## Protein differences between the immune-complex and monomeric IgA1 size-exclusion fractions of human serum

Jacalin-purified IgA1 from the serum of IgA nephropathy patients and healthy controls was separated by size-exclusion chromatography. Here the largest-size fraction, taken as IgA1-containing immune complexes, is compared with the monomeric IgA1 fraction. Proteins enriched in the immune-complex fraction are candidates for partners that make IgA1 complexes harmful to the kidney.

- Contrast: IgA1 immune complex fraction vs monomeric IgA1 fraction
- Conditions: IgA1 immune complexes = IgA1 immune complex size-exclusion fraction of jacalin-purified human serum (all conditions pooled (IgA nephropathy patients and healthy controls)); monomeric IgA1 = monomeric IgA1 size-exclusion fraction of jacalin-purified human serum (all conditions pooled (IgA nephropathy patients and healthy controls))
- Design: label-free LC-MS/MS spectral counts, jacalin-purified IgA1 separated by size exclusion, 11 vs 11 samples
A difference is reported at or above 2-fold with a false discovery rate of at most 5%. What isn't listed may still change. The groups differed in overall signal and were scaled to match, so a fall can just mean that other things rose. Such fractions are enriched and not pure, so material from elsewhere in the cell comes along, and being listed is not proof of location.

Of 119 proteins compared, 19 were higher and 12 lower in “IgA1 immune complexes” than in “monomeric IgA1”.

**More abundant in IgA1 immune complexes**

| Gene | Name | Fold | Replicates agreeing |
| --- | --- | --- | --- |
| IGHM | Immunoglobulin heavy constant mu | 670× | 11/11 |
| APOB | Apolipoprotein B-100 | 560× | 11/11 |
| LPA | Apolipoprotein(a) | 71× | 11/11 |
| APOC1 | Apolipoprotein C-I | 52× | 10/11 |
| HPR | Haptoglobin-related protein | 52× | 11/11 |
| APOL1 | Apolipoprotein L1 | 34× | 11/11 |
| APOC2 | Apolipoprotein C-II | 31× | 10/11 |
| VTN | Vitronectin | 21× | 11/11 |
| CLU | Clusterin | 12× | 11/11 |
| HRG | Histidine-rich glycoprotein | 11× | 10/11 |
| APOE | Apolipoprotein E | 9× | 11/11 |
| C4B | Complement C4-B | 8.9× | 9/11 |
| ITIH4 | Inter-alpha-trypsin inhibitor heavy chain H4 | 7.6× | 9/11 |
| APOC3 | Apolipoprotein C-III | 3.3× | 11/11 |

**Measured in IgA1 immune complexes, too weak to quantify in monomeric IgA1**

| Gene name | Name | Replicates detected |
| --- | --- | --- |
| C4BPA | C4b-binding protein alpha chain | 11/11 |
| CD5L | CD5 antigen-like | 10/11 |
| PROS1 | Vitamin K-dependent protein S | 11/11 |
| FCGBP | IgGFc-binding protein | 10/11 |
| C4BPB | C4b-binding protein beta chain | 10/11 |

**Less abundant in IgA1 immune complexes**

| Gene or accession | Description | Fold | Replicates agreeing |
| --- | --- | --- | --- |
| ITIH1 | Inter-alpha-trypsin inhibitor heavy chain H1 | 420× | 11/11 |
| ITIH2 | Inter-alpha-trypsin inhibitor heavy chain H2 | 70× | 11/11 |
| IGHD | Immunoglobulin heavy constant delta | 23× | 11/11 |
| IGHG1 | Immunoglobulin heavy constant gamma 1 | 15× | 11/11 |
| AMBP | Protein AMBP | 12× | 11/11 |
| P0DOX2 | Immunoglobulin alpha-2 heavy chain | 7.6× | 10/11 |
| A2M | Alpha-2-macroglobulin | 7.1× | 8/11 |
| IGHV3-15 | Immunoglobulin heavy variable 3-15 | 4.7× | 10/11 |
| IGLC2/IGLC3 | Immunoglobulin lambda constant 2 | 2.4× | 11/11 |
| IGHA1 | Immunoglobulin heavy constant alpha 1 | 2.2× | 11/11 |

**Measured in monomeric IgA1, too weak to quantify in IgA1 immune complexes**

| Gene or accession | Description | Replicates detected |
| --- | --- | --- |
| SERPING1 | Plasma protease C1 inhibitor | 10/11 |
| P0DOX7 | Immunoglobulin kappa light chain | 9/11 |

IgM heavy chain and apolipoprotein B-100 are several hundredfold higher in the immune-complex fraction, together with apolipoprotein(a), apolipoproteins C-I, C-II, L1 and E. Both C4b-binding protein chains are detected only in that fraction. Because size-exclusion separates by size, IgM pentamers and lipoprotein particles can co-elute with immune complexes without being bound to IgA1; inter-alpha-trypsin inhibitor heavy chains H1 and H2 and AMBP are instead concentrated in the monomeric fraction.